Gallus gallus Cathepsin X (CTSZ) [E1C4M3]

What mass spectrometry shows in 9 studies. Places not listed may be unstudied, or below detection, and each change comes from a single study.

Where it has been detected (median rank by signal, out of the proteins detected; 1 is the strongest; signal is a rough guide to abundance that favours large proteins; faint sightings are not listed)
liver  no. 430 of 3300 (2 studies, 280 to 580)
bursa of Fabricius (Gallus gallus with Reticuloendotheliosis virus)  no. 1400 of 5600 (1 study)
brain  no. 2000 of 6300 (1 study)
DT40 cells  no. 1900 of 5100 (2 studies, 1500 to 2200)
midbrain  no. 2200 of 5800 (1 study)
chondrogenic micromass culture  no. 3200 of 5900 (1 study)

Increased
chondrogenic micromass cultures from chicken embryonic limb bud chondroprogenitor cells; day 15 vs day 1 of chondrogenic culture: 3.4x (n=3)
chondrogenic micromass cultures from chicken embryonic limb bud chondroprogenitor cells; day 6 vs day 1 of chondrogenic culture: 1.9x (n=3)

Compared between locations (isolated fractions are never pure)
Gallus gallus embryo cells; migrasomes (collagen) vs cell body: 1.9x higher (n=3)
Gallus gallus embryo cells; migrasomes (trypsin) vs cell body: 2x higher (n=2)